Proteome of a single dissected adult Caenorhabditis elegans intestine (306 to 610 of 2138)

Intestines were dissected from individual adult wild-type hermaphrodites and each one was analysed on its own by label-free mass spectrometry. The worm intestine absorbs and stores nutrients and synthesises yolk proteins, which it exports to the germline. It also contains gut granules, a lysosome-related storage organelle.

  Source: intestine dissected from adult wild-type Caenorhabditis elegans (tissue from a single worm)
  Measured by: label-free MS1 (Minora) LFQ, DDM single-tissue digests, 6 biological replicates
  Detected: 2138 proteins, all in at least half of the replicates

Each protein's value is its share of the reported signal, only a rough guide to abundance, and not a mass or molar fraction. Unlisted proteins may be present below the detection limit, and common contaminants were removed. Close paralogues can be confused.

| symbol | name | amount (ppm) | found in |
| --- | --- | --- | --- |
| phb-1 | Mitochondrial prohibitin complex protein 1 | 610 | 6/6 |
| nra-4 | Nicotinic receptor-associated protein 4 | 610 | 6/6 |
| pygl-1 | Alpha-1,4 glucan phosphorylase | 610 | 6/6 |
| CELE_Y39B6A.1 | Histidine-rich glycoprotein-like | 610 | 6/6 |
| eps-8 | SH3 domain-containing protein | 600 | 6/6 |
| pfn-1 | Profilin-1 | 600 | 6/6 |
| hsp-110 | Heat shock protein 110 | 600 | 6/6 |
| prmt-1 | Protein arginine N-methyltransferase 1 | 600 | 6/6 |
| aagr-2 | P-type domain-containing protein | 600 | 6/6 |
| acer-1 | Acetyl-CoA hydrolase | 590 | 6/6 |
| pdha-1 | Probable pyruvate dehydrogenase E1 component subunit alpha, mitochondrial | 590 | 6/6 |
| maoc-1 | MAO-C-like dehydratase domain | 590 | 6/6 |
| lec-10 | Galectin | 590 | 6/6 |
| cest-25 | COesterase domain-containing protein | 590 | 6/6 |
| pyp-1 | Inorganic pyrophosphatase 1 | 580 | 6/6 |
| elo-6 | Long chain fatty acid elongase 6 | 580 | 6/6 |
| F09B12.3 | Putative phospholipase B-like 2 | 580 | 6/6 |
| rps-29 | 40S ribosomal protein S29 | 580 | 6/6 |
| CELE_Y37E3.17 | Dimethylglycine dehydrogenase, mitochondrial | 580 | 6/6 |
| uba-1 | UBA_e1_C domain-containing protein | 580 | 6/6 |
| vha-19 | V-type proton ATPase subunit S1 | 580 | 6/6 |
| cox-6b | Cytochrome OXidase assembly protein | 570 | 6/6 |
| hacl-1 | 2-HydroxyAcyl-CoA Lyase 1 | 570 | 6/6 |
| acbp-1 | Acyl-CoA-binding protein homolog 1 | 570 | 6/6 |
| acdh-10 | Probable medium-chain specific acyl-CoA dehydrogenase 10, mitochondrial | 560 | 6/6 |
| ncs-2 | Neuronal calcium sensor 2 | 560 | 6/6 |
| nkb-3 | Probable sodium/potassium-transporting ATPase subunit beta-3 | 560 | 6/6 |
| lars-1 | Leucine--tRNA ligase | 560 | 6/6 |
| ctl-2 | Peroxisomal catalase 1 | 560 | 6/6 |
| alh-4 | Aldehyde dehydrogenase | 550 | 6/6 |
| lap-2 | Putative aminopeptidase W07G4.4 | 550 | 6/6 |
| trap-2 | Translocon-associated protein subunit beta | 550 | 6/6 |
| T26C12.1 | 2-hydroxyacyl-CoA lyase 2 | 550 | 6/6 |
| sucl-1 | Succinate--CoA ligase [ADP/GDP-forming] subunit alpha, mitochondrial | 550 | 6/6 |
| lec-9 | Galectin | 540 | 6/6 |
| apy-1 | Apyrase apy-1 | 540 | 6/6 |
| ppw-1 | Piwi-like protein | 540 | 6/6 |
| C07D8.6 | Aldo_ket_red domain-containing protein | 540 | 6/6 |
| ugt-23 | UDP-glucuronosyltransferase | 530 | 6/6 |
| plin-1 | Perilipin-1 homolog | 530 | 6/6 |
| pcp-2 | Prolyl Carboxy Peptidase like | 530 | 6/6 |
| lbp-9 | Fatty acid-binding protein homolog 9 | 530 | 6/6 |
| ucr-2.2 | Peptidase_M16 domain-containing protein | 530 | 6/6 |
| rps-27 | Small ribosomal subunit protein eS27 | 530 | 6/6 |
| Y54F10AM.8 | Putative phospholipase B-like 3 | 520 | 6/6 |
| egl-45 | Eukaryotic translation initiation factor 3 subunit A | 520 | 6/6 |
| CELE_T02H6.11 | Cytochrome b-c1 complex subunit 7 | 520 | 6/6 |
| pyk-1 | Pyruvate kinase | 520 | 6/6 |
| pud-1.2 | PUD1_2 domain-containing protein | 520 | 6/6 |
| CELE_R06C1.4 | RRM domain-containing protein | 520 | 6/6 |
| idha-1 | Probable isocitrate dehydrogenase [NAD] subunit alpha, mitochondrial | 520 | 6/6 |
| dhs-3 | Protein dhs-3 | 520 | 6/6 |
| nduf-9 | NmrA domain-containing protein | 510 | 6/6 |
| sec-61.G | Protein transport protein Sec61 subunit gamma | 510 | 6/6 |
| rpl-29 | 60S ribosomal protein L29 | 510 | 6/6 |
| ctsa-3.1 | Serine carboxypeptidase ctsa-3.1 | 500 | 6/6 |
| CELE_Y71H10B.1 | Cytosolic purine 5'-nucleotidase | 500 | 6/6 |
| rpl-11.2 | Large ribosomal subunit protein uL5B | 500 | 6/6 |
| asp-2 | Peptidase A1 domain-containing protein | 500 | 6/6 |
| emb-8 | NADPH--cytochrome P450 reductase | 500 | 6/6 |
| CELE_W10C8.5 | arginine kinase | 500 | 6/6 |
| CELE_F29B9.11 | Cytochrome c oxidase polypeptide VIIc | 500 | 6/6 |
| CELE_T02G5.7 | Acetyl-CoA C-acetyltransferase | 500 | 6/6 |
| elo-1 | Long chain fatty acid elongase 1 | 490 | 6/6 |
| ctc-2 | Cytochrome c oxidase subunit 2 | 490 | 6/6 |
| lys-1 | Lysozyme-like protein 1 | 490 | 6/6 |
| lron-7 | LRRCT domain-containing protein | 490 | 6/6 |
| acs-22 | Fatty Acid CoA Synthetase family | 480 | 6/6 |
| ifd-2 | Intermediate filament protein ifd-2 | 480 | 6/6 |
| dpyd-1 | Dihydropyrimidine dehydrogenase [NADP(+)] | 480 | 6/6 |
| hpo-18 | ATP synthase subunit epsilon, mitochondrial | 480 | 6/6 |
| nep-22 | NEPrilysin metallopeptidase family | 480 | 6/6 |
| CELE_T21H3.1 | Lipase_3 domain-containing protein | 480 | 6/6 |
| tars-1 | Threonine--tRNA ligase, cytoplasmic | 480 | 6/6 |
| his-1 | Histone H4 | 470 | 6/6 |
| exc-15 | Aldo_ket_red domain-containing protein | 470 | 6/6 |
| ola-1 | Obg-like ATPase 1 | 470 | 6/6 |
| ampd-1 | AMP deaminase | 470 | 6/6 |
| tcc-1 | Transmembrane and Coiled-Coil protein | 470 | 6/6 |
| CELE_F46G10.1 | BTB domain-containing protein | 470 | 6/6 |
| tpp-2 | Tripeptidyl-peptidase 2 | 460 | 6/6 |
| C12D12.1 | IgGFc_binding domain-containing protein | 460 | 6/6 |
| gas-1 | Probable NADH dehydrogenase [ubiquinone] iron-sulfur protein 2, mitochondrial | 460 | 6/6 |
| his-41 | Probable histone H2B 3 | 460 | 6/6 |
| vha-9 | Probable V-type proton ATPase subunit F | 450 | 6/6 |
| C28H8.3 | Uncharacterized helicase C28H8.3 | 450 | 6/6 |
| CELE_F54E2.1 | CUB_2 domain-containing protein | 450 | 6/6 |
| rbm-3.2 | RRM domain-containing protein | 450 | 6/6 |
| fat-4 | Delta(5) fatty acid desaturase fat-4 | 450 | 6/6 |
| F09E5.3 | Putative deoxyribose-phosphate aldolase | 450 | 6/6 |
| phb-2 | Mitochondrial prohibitin complex protein 2 | 450 | 6/6 |
| dlst-1 | Dihydrolipoyllysine-residue succinyltransferase component of 2-oxoglutarate dehydrogenase complex, mitochondrial | 440 | 6/6 |
| ZK550.6 | Probable phytanoyl-CoA dioxygenase | 440 | 6/6 |
| uggt-1 | UDP-Glucose Glycoprotein glucosylTransferase | 440 | 6/6 |
| gln-3 | Glutamine synthetase | 430 | 6/6 |
| cct-2 | T-complex protein 1 subunit beta | 430 | 6/6 |
| pas-5 | Proteasome subunit alpha type-5 | 430 | 6/6 |
| fasn-1 | Carrier domain-containing protein | 430 | 5/6 |
| T25B9.9 | 6-phosphogluconate dehydrogenase, decarboxylating | 430 | 6/6 |
| let-754 | Adenylate kinase | 430 | 6/6 |
| atad-3 | ATPase family AAA domain-containing protein 3 | 420 | 6/6 |
| nlp-77 | DUF148 domain-containing protein | 420 | 6/6 |
| dhs-6 | SCP2 domain-containing protein | 420 | 6/6 |
| CELE_T14G8.3 | Hypoxia up-regulated protein 1 | 420 | 6/6 |
| ssb-1 | Sjogren Syndrome antigen B homolog | 420 | 6/6 |
| laf-1 | ATP-dependent RNA helicase laf-1 | 410 | 6/6 |
| hel-1 | Spliceosome RNA helicase DDX39B homolog | 410 | 6/6 |
| gcn-1 | TOG domain-containing protein | 410 | 6/6 |
| F37C4.5 | Protein F37C4.5 | 410 | 6/6 |
| ifc-1 | Intermediate filament protein ifc-1 | 410 | 6/6 |
| pho-1 | Intestinal acid phosphatase | 410 | 6/6 |
| ctsa-1.2 | Serine carboxypeptidase ctsa-1.2 | 410 | 6/6 |
| asp-4 | Aspartic protease 4 | 410 | 6/6 |
| dhc-1 | Dynein heavy chain, cytoplasmic | 400 | 6/6 |
| qars-1 | Probable glutamine--tRNA ligase | 400 | 6/6 |
| sdha-1 | Succinate dehydrogenase [ubiquinone] flavoprotein subunit, mitochondrial | 400 | 6/6 |
| pcyt-1 | Putative choline-phosphate cytidylyltransferase | 400 | 6/6 |
| copa-1 | Coatomer subunit alpha | 400 | 6/6 |
| dnpp-1 | Aspartyl aminopeptidase | 400 | 6/6 |
| nuo-2 | NADH dehydrogenase [ubiquinone] iron-sulfur protein 3, mitochondrial | 400 | 6/6 |
| acox-1.2 | Acyl-coenzyme A oxidase acox-1.2 | 400 | 6/6 |
| eif-3.C | Eukaryotic translation initiation factor 3 subunit C | 390 | 6/6 |
| mars-1 | Methionine--tRNA ligase, cytoplasmic | 390 | 6/6 |
| cpr-9 | Pept_C1 domain-containing protein | 390 | 6/6 |
| nduv-2 | Probable NADH dehydrogenase [ubiquinone] flavoprotein 2, mitochondrial | 390 | 6/6 |
| K11H3.3 | Putative tricarboxylate transport protein, mitochondrial | 390 | 6/6 |
| nduf-11 | NADH Ubiquinone oxidoreductase Fe-S protein | 390 | 6/6 |
| acdh-7 | Acyl CoA DeHydrogenase | 380 | 6/6 |
| copb-2 | Probable coatomer subunit beta' | 380 | 6/6 |
| F46H5.3 | Probable arginine kinase F46H5.3 | 380 | 6/6 |
| ifd-1 | Intermediate filament protein ifd-1 | 380 | 6/6 |
| pept-1 | Peptide transporter family 1 | 380 | 6/6 |
| cdc-48.2 | Transitional endoplasmic reticulum ATPase homolog 2 | 380 | 6/6 |
| mrp-5 | Multidrug resistance-associated protein 5 | 380 | 6/6 |
| haf-9 | ABC-type antigen peptide transporter | 380 | 6/6 |
| copg-1 | Probable coatomer subunit gamma | 370 | 6/6 |
| dars-1 | Aspartate--tRNA ligase, cytoplasmic | 370 | 6/6 |
| rpn-1 | 26S proteasome non-ATPase regulatory subunit 2 | 370 | 6/6 |
| F56F10.1 | Putative serine protease F56F10.1 | 370 | 6/6 |
| pgk-1 | Probable phosphoglycerate kinase | 370 | 6/6 |
| pcp-4 | Prolyl Carboxy Peptidase like | 360 | 6/6 |
| sptl-3 | Serine palmitoyltransferase 3 | 360 | 6/6 |
| sur-5 | Acetoacetyl-CoA synthetase | 360 | 6/6 |
| rps-30 | 40S ribosomal protein S30 | 360 | 6/6 |
| nspg-10 | Nematode Specific Peptide family | 360 | 6/6 |
| asp-13 | Peptidase A1 domain-containing protein | 360 | 6/6 |
| folt-2 | Folate-like transporter 2 | 360 | 6/6 |
| nkb-1 | Sodium/potassium-transporting ATPase subunit beta-1 | 350 | 6/6 |
| pmp-1 | Peroxisomal Membrane Protein related | 350 | 6/6 |
| CELE_F59C6.5 | NADH dehydrogenase [ubiquinone] 1 beta subcomplex subunit 10 | 350 | 6/6 |
| decr-1.1 | Uncharacterized oxidoreductase F53C11.3 | 350 | 6/6 |
| CELE_K07E3.4 | formate--tetrahydrofolate ligase | 350 | 6/6 |
| cox-7c | Cytochrome c oxidase polypeptide VIIc | 350 | 6/6 |
| cyp-25a2 | CYtochrome P450 family | 340 | 6/6 |
| acs-14 | Fatty Acid CoA Synthetase family | 340 | 6/6 |
| CELE_K12C11.1 | AMP_N domain-containing protein | 340 | 6/6 |
| elo-5 | Long chain fatty acid elongase 5 | 340 | 6/6 |
| cct-6 | T-complex protein 1 subunit zeta | 340 | 6/6 |
| let-721 | Electron transfer flavoprotein-ubiquinone oxidoreductase, mitochondrial | 340 | 6/6 |
| rpn-2 | 26S proteasome non-ATPase regulatory subunit 1 | 340 | 6/6 |
| ftt-2 | 14-3-3-like protein 2 | 340 | 6/6 |
| ddx-17 | RNA helicase | 340 | 6/6 |
| aagr-3 | DUF5110 domain-containing protein | 340 | 6/6 |
| his-3 | Histone H2A | 330 | 6/6 |
| fkb-2 | peptidylprolyl isomerase | 330 | 6/6 |
| pqn-52 | Prion-like-(Q/N-rich)-domain-bearing protein | 330 | 6/6 |
| lap-1 | Leucine aminopeptidase 1 | 330 | 6/6 |
| lmp-1 | LAMP family protein lmp-1 | 330 | 6/6 |
| gdi-1 | Rab GDP dissociation inhibitor | 330 | 6/6 |
| CELE_K08D8.6 | CUB_2 domain-containing protein | 330 | 6/6 |
| perm-4 | PERMeable eggshell | 330 | 6/6 |
| ugt-46 | Putative UDP-glucuronosyltransferase ugt-46 | 330 | 6/6 |
| sdha-2 | Succinate dehydrogenase [ubiquinone] flavoprotein subunit, mitochondrial | 330 | 6/6 |
| slc-25a10 | Mitochondrial dicarboxylate carrier | 330 | 6/6 |
| rpt-6 | 26S proteasome regulatory subunit 8 | 320 | 6/6 |
| lmn-1 | Lamin-1 | 320 | 6/6 |
| acdh-3 | Acyl CoA DeHydrogenase | 320 | 6/6 |
| abcf-2 | ABC transporter, class F | 320 | 6/6 |
| tpi-1 | Triosephosphate isomerase | 320 | 6/6 |
| hsp-4 | Endoplasmic reticulum chaperone BiP homolog | 320 | 6/6 |
| pccb-1 | Propionyl Coenzyme A Carboxylase Beta subunit | 320 | 6/6 |
| CELE_T12B3.3 | GP-PDE domain-containing protein | 320 | 6/6 |
| larp-1 | La-related protein 1 | 320 | 6/6 |
| icl-1 | Bifunctional glyoxylate cycle protein | 320 | 6/6 |
| ndua-5 | Probable NADH dehydrogenase [ubiquinone] 1 alpha subcomplex subunit 5 | 310 | 6/6 |
| kin-2 | cAMP-dependent protein kinase regulatory subunit | 310 | 6/6 |
| pcca-1 | Propionyl-CoA carboxylase alpha chain, mitochondrial | 310 | 6/6 |
| acox-1.1 | Acyl-coenzyme A oxidase acox-1.1 | 310 | 6/6 |
| CELE_F59B1.2 | Secreted protein | 310 | 6/6 |
| CELE_ZK809.3 | NADH dehydrogenase [ubiquinone] 1 beta subcomplex subunit 6 | 310 | 6/6 |
| sucl-2 | Succinate--CoA ligase | 310 | 6/6 |
| trap-3 | Translocon-associated protein subunit gamma | 310 | 6/6 |
| cpz-1 | Cathepsin Z-1 | 310 | 6/6 |
| CELE_Y65B4A.6 | RNA helicase | 310 | 6/6 |
| atln-1 | GB1/RHD3-type G domain-containing protein | 310 | 6/6 |
| ifg-1 | MIF4G domain-containing protein | 300 | 6/6 |
| erfa-1 | Eukaryotic peptide chain release factor subunit 1 | 300 | 6/6 |
| B0495.7 | Putative endoplasmic reticulum metallopeptidase 1-A | 300 | 6/6 |
| F53E2.2 | Actin-depolymerizing factor 1, isoforms a/b | 300 | 6/6 |
| CELE_F49E2.5 | Nucleolar protein 16 | 300 | 6/6 |
| got-2.2 | Aspartate aminotransferase | 300 | 6/6 |
| CELE_T09B4.8 | Alanine--glyoxylate aminotransferase 2, mitochondrial | 300 | 6/6 |
| acds-10 | ACaD (ACAD, acyl-CoA Dehydrogenase) Sequence homolog | 300 | 6/6 |
| rpl-28 | Large ribosomal subunit protein eL28 | 300 | 6/6 |
| cct-8 | T-complex protein 1 subunit theta | 290 | 6/6 |
| CELE_F44E7.4 | Insulin-degrading enzyme | 290 | 6/6 |
| vwa-8 | VWFA domain-containing protein | 290 | 6/6 |
| cct-5 | T-complex protein 1 subunit epsilon | 290 | 6/6 |
| cpr-5 | Cathepsin B-like cysteine proteinase 5 | 290 | 6/6 |
| unc-108 | Ras-related protein Rab-2 | 290 | 6/6 |
| men-1 | Malic enzyme | 290 | 6/6 |
| ifp-1 | Intermediate filament protein ifp-1 | 290 | 6/6 |
| cct-4 | T-complex protein 1 subunit delta | 290 | 6/6 |
| sars-1 | Probable serine--tRNA ligase, cytoplasmic | 290 | 6/6 |
| fat-7 | Delta(9)-fatty-acid desaturase fat-7 | 290 | 6/6 |
| eif-3.B | Eukaryotic translation initiation factor 3 subunit B | 290 | 6/6 |
| B0250.5 | Probable 3-hydroxyisobutyrate dehydrogenase, mitochondrial | 290 | 6/6 |
| endu-2 | Endoribonuclease | 290 | 6/6 |
| copb-1 | Coatomer subunit beta | 290 | 6/6 |
| paa-1 | Probable serine/threonine-protein phosphatase PP2A regulatory subunit | 290 | 6/6 |
| garr-1 | Probable H/ACA ribonucleoprotein complex subunit 1-like protein | 290 | 6/6 |
| gpi-1 | Glucose-6-phosphate isomerase | 290 | 6/6 |
| CELE_F28H7.3 | Lipase_3 domain-containing protein | 290 | 6/6 |
| sip-1 | Stress-induced protein 1 | 280 | 6/6 |
| C26B9.5 | Serine protease K12H4.7 | 280 | 6/6 |
| rars-1 | Probable arginine--tRNA ligase, cytoplasmic | 280 | 6/6 |
| cytb-5.2 | Cytochrome b5 heme-binding domain-containing protein | 280 | 6/6 |
| rpn-3 | 26S proteasome non-ATPase regulatory subunit 3 | 280 | 6/6 |
| epi-1 | Laminin-like protein epi-1 | 280 | 6/6 |
| hpo-8 | Very-long-chain (3R)-3-hydroxyacyl-CoA dehydratase hpo-8 | 280 | 6/6 |
| gale-1 | UDP-glucose 4-epimerase | 280 | 6/6 |
| C30G12.2 | DeHydrogenases, Short chain | 280 | 6/6 |
| nmt-1 | Probable glycylpeptide N-tetradecanoyltransferase | 280 | 6/6 |
| cct-3 | T-complex protein 1 subunit gamma | 280 | 6/6 |
| haf-4 | ABC-type antigen peptide transporter | 270 | 6/6 |
| gst-36 | Probable glutathione S-transferase gst-36 | 270 | 6/6 |
| idhb-1 | Probable isocitrate dehydrogenase [NAD] subunit beta, mitochondrial | 270 | 6/6 |
| C14B9.2 | Probable protein disulfide-isomerase A4 | 270 | 6/6 |
| CELE_R151.2 | ribose-phosphate diphosphokinase | 270 | 6/6 |
| ttr-16 | Transthyretin-like protein 16 | 270 | 6/6 |
| rab-7 | RAB family | 270 | 6/6 |
| daf-41 | Co-chaperone protein daf-41 | 270 | 6/6 |
| pas-6 | Proteasome subunit alpha type-1 | 270 | 6/6 |
| aars-2 | Alanine--tRNA ligase, cytoplasmic | 260 | 6/6 |
| cytb-5.1 | Cytochrome b5 heme-binding domain-containing protein | 260 | 6/6 |
| CELE_T24H7.2 | Hypoxia up-regulated protein 1 | 260 | 6/6 |
| pmt-1 | Phosphoethanolamine N-methyltransferase 1 | 260 | 6/6 |
| eef-1B.1 | Probable elongation factor 1-beta/1-delta 1 | 260 | 6/6 |
| hpd-1 | 4-hydroxyphenylpyruvate dioxygenase | 260 | 6/6 |
| nex-1 | Annexin | 260 | 6/6 |
| ostd-1 | Dolichyl-diphosphooligosaccharide--protein glycosyltransferase subunit 2 | 260 | 6/6 |
| cct-1 | T-complex protein 1 subunit alpha | 260 | 6/6 |
| acs-4 | Fatty Acid CoA Synthetase family | 260 | 6/6 |
| rab-11.1 | Ras-related protein rab-11.1 | 260 | 6/6 |
| pas-7 | Proteasome subunit alpha type-3 | 260 | 6/6 |
| arf-3 | ADP-ribosylation factor | 260 | 6/6 |
| C49C3.4 | EGF-like domain-containing protein | 260 | 6/6 |
| cox-6c | COX6C domain-containing protein | 260 | 6/6 |
| unc-70 | Spectrin beta chain | 260 | 6/6 |
| CELE_Y55F3AM.13 | FH2 domain-containing protein | 260 | 6/6 |
| erfa-3 | Tr-type G domain-containing protein | 260 | 6/6 |
| pas-4 | Proteasome subunit alpha type-7 | 260 | 6/6 |
| rpt-5 | 26S protease regulatory subunit 6A | 250 | 6/6 |
| pod-1 | Coronin-7 | 250 | 6/6 |
| gsr-1 | Glutathione reductase, mitochondrial | 250 | 6/6 |
| snu-13 | Small nuclear ribonucleoprotein associated homolog 13 | 250 | 6/6 |
| vha-1 | V-type proton ATPase 16 kDa proteolipid subunit c 1 | 250 | 6/6 |
| pbo-1 | EF-hand domain-containing protein | 250 | 6/6 |
| CELE_Y71H2AM.4 | NADH dehydrogenase [ubiquinone] 1 subunit C2 | 250 | 6/6 |
| ifo-1 | Intermediate Filament Organize | 250 | 6/6 |
| tbb-2 | Tubulin beta-2 chain | 250 | 6/6 |
| clu-1 | Clustered mitochondria protein homolog | 250 | 6/6 |
| CELE_F49E2.2 | SH3 domain-containing protein | 250 | 6/6 |
| pas-3 | Proteasome subunit alpha type-4 | 250 | 6/6 |
| cah-3 | Putative carbonic anhydrase 3 | 250 | 6/6 |
| CELE_F45H10.3 | NADH dehydrogenase [ubiquinone] 1 alpha subcomplex subunit 7 | 250 | 6/6 |
| kin-19 | Casein kinase I isoform alpha | 250 | 6/6 |
| alh-12 | Aldedh domain-containing protein | 250 | 6/6 |
| cif-1 | COP9/Signalosome and eIF3 complex-shared subunit 1 | 240 | 6/6 |
| lys-8 | LYSozyme | 240 | 6/6 |
| stt-3 | Dolichyl-diphosphooligosaccharide--protein glycosyltransferase subunit stt-3 | 240 | 6/6 |
| C16A3.5 | NADH dehydrogenase [ubiquinone] 1 beta subcomplex subunit 9 | 240 | 6/6 |
| sod-1 | Superoxide dismutase [Cu-Zn] | 240 | 6/6 |
| sptl-2 | Serine palmitoyltransferase 2 | 240 | 6/6 |
| acdh-9 | Acyl CoA DeHydrogenase | 240 | 6/6 |
| fars-3 | Phenylalanine--tRNA ligase beta subunit | 240 | 6/6 |
| csr-1 | Piwi domain-containing protein | 240 | 6/6 |
| CELE_T19D12.4 | VWFA domain-containing protein | 240 | 6/6 |
| abt-4 | ABC Transporter family | 240 | 6/6 |
| hrpr-1 | Heterogeneous nuclear RibonucleoProtein (HnRNP) R homolog | 230 | 6/6 |
| lec-5 | Galectin | 230 | 6/6 |
| gars-1 | Glycine--tRNA ligase | 230 | 6/6 |
| acs-1 | Fatty Acid CoA Synthetase family | 230 | 6/6 |
| CELE_Y47G6A.22 | DeHydrogenases, Short chain | 230 | 6/6 |
| dod-19 | Downstream Of DAF-16 (Regulated by DAF-16) | 230 | 6/6 |
| nra-2 | Nicalin | 230 | 6/6 |
| spcs-3 | Signal peptidase complex subunit 3 | 230 | 6/6 |
| ile-1 | ERGIC-53-like protein | 230 | 6/6 |
| CELE_Y54F10AM.5 | NADH dehydrogenase [ubiquinone] 1 alpha subcomplex subunit 8 | 230 | 6/6 |
| sft-4 | Surfeit locus protein 4 homolog | 230 | 6/6 |
| gtbp-1 | Ras GTPase-activating protein-binding protein gtbp-1 | 230 | 6/6 |
| eif-3.L | Eukaryotic translation initiation factor 3 subunit L | 230 | 6/6 |
| ugt-26 | UDP-glucuronosyltransferase | 230 | 6/6 |
| cpr-6 | Cathepsin B-like cysteine proteinase 6 | 230 | 6/6 |
| CELE_W05H9.1 | Lysosome-Related Organelle protein | 230 | 6/6 |